Rattus norvegicus Ranbp10 RAN binding protein 10

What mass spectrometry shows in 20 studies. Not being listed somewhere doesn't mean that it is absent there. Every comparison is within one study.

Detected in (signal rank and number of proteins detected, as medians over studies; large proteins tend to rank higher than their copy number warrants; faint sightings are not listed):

- INS-1E cells  rank 1500 of 10000 (1 study)
- spermatocytes  rank 2000 of 4300 (1 study)
- spermatids  rank 2000 of 4200 (1 study)
- hippocampus  rank 3100 of 8000 (3 studies, 3000 to 4100)
- cerebellum molecular layer  rank 2700 of 5100 (1 study)
- Sertoli cells  rank 2500 of 4400 (1 study)
- NR8383 cells  rank 3100 of 6000 (1 study)
- PC12 cells  rank 2600 of 3900 (1 study)
- spinal cord  rank 3400 of 6900 (2 studies, 2400 to 4400)
- primitive heart tube  rank 3600 of 7100 (1 study)
- thymus  rank 2600 of 3800 (1 study)
- heart primordium  rank 3600 of 7200 (1 study)
- heart  rank 3800 of 6500 (2 studies, 3800 to 3900)
- testis  rank 3800 of 5600 (1 study)
- right atrium  rank 3800 of 5700 (1 study)
- kidney tubules  rank 4000 of 5900 (1 study)

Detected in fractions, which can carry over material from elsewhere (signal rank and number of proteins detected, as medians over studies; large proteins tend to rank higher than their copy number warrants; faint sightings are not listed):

- INS-1E cells, cytoplasm  rank 930 of 6800 (1 study)
- INS-1E cells, membranes  rank 2200 of 9300 (1 study)
- INS-1E cells, nucleus  rank 2300 of 9300 (1 study)

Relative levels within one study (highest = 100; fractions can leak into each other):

- fractions of INS-1E cells: cytoplasm 100, whole 50, membranes 29, nucleus 27

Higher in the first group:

- 7-day myotubes vs undifferentiated myoblasts [membrane-enriched fraction of rat L6 myoblast cell line differentiated into myotubes]: 1.3× (n=3)

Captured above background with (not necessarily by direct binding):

- AKAP2 immunoprecipitation vs control IgG [anti-AKAP2 immunoprecipitations from primary rat cardiac fibroblasts]: quantified only in AKAP2 IP (n=3)

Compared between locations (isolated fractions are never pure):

- cytoplasm vs total lysate [Rattus norvegicus INS-1E cells]: 1.6× higher (n=3)
- membrane fraction vs total lysate [Rattus norvegicus INS-1E cells]: 2.1× lower (n=3)
- nucleus vs total lysate [Rattus norvegicus INS-1E cells]: 1.8× lower (n=3)

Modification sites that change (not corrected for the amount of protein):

- S467 phosphorylation (D3Z7Z5): hyperosmotic stress vs untreated [differentiated rat L6 myotubes]: 2.7× higher (n=3)